# SLC3A2 (SLC3A2 protein) in Bos taurus [Q08DL0]

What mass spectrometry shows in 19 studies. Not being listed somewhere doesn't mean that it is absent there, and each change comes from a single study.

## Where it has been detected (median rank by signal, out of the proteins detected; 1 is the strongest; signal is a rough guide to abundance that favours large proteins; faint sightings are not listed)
4-6 cell embryo [rank 150 of 1600 (1 study)]
embryo [rank 150 of 1700 (1 study)]
8-12 cell embryo [rank 180 of 1600 (1 study)]
blastocyst [rank 280 of 2200 (2 studies, 120 to 430)]
kidney [rank 450 of 5200 (1 study)]
cerebral cortex [rank 390 of 1200 (1 study)]
arcuate nucleus [rank 820 of 4300 (1 study)]
milk somatic cells [rank 690 of 1500 (1 study)]
testis [rank 1200 of 4400 (1 study)]
sperm [rank 830 of 2100 (2 studies, 820 to 840)]
cumulus cells [rank 1000 of 2100 (1 study)]
MDBK cells [rank 1700 of 3100 (1 study)]
MDBK cells (Bos taurus with Caprine alphaherpesvirus 1) [rank 1700 of 3100 (1 study)]
granulosa cells [rank 2100 of 4100 (1 study)]
anterior pituitary [rank 2200 of 3800 (1 study)]
rumen epithelium [rank 2000 of 3000 (1 study)]

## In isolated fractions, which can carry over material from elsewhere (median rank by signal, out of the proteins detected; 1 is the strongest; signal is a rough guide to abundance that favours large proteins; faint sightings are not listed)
rod outer segments, membranes [rank 61 of 2900 (1 study)]
BL20 cells, extracellular vesicles (Bos taurus with Theileria annulata) [rank 48 of 810 (1 study)]
seminal plasma, extracellular vesicles [rank 200 of 1800 (1 study)]
blood serum, filter-retained particles [rank 210 of 1100 (1 study)]
milk, extracellular vesicles [rank 150 of 500 (1 study)]